Sus scrofa Farnesyl pyrophosphate synthase (RUSC1) [A0A287AWX3]

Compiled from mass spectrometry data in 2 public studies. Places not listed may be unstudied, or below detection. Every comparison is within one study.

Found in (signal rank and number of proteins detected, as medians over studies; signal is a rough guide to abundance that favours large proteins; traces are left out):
* cerebral cortex — rank 1100 of 4600 (1 study)
* caudate nucleus — rank 1200 of 5100 (1 study)
* oocytes — rank 1100 of 1700 (1 study)